**PA0335 (Histidinol-phosphatase), Pseudomonas aeruginosa**

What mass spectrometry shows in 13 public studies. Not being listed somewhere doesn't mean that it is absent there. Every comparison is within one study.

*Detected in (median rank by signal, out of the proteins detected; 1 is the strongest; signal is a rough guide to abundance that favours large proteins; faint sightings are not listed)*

- cultured cells [rank 890 of 2800 (9 studies, middle half 800 to 990)]
- cultured cells (Pseudomonas aeruginosa with Pseudomonas phage WCHPA-P1) [rank 1500 of 3400 (1 study)]
- cultured cells (Pseudomonas aeruginosa with Pseudomonas phage phiKZ) [rank 1400 of 3000 (2 studies, 1400 to 1500)]
- intracellular in epithelial cells (Pseudomonas aeruginosa with Homo sapiens) [rank 2900 of 4200 (1 study)]

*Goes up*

- oxaborole-resistant mutant 5 vs wild type, in Pseudomonas aeruginosa cultured in LB medium to early stationary phase: 2.1× (n=4)
- oxaborole-resistant mutant 7 vs wild type, in Pseudomonas aeruginosa cultured in LB medium to early stationary phase: 2× (n=4)
- oxaborole-resistant mutant 10 vs wild type, in Pseudomonas aeruginosa cultured in LB medium to early stationary phase: 2.1× (n=4)
- oxaborole-resistant mutant 11 vs wild type, in Pseudomonas aeruginosa cultured in LB medium to early stationary phase: 2.4× (n=4)

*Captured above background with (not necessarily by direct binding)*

- heme probe IW02 vs DMSO, in probe-labelled, biotin-enriched proteins from Pseudomonas aeruginosa PAO1 cells: 2.5× (n=4)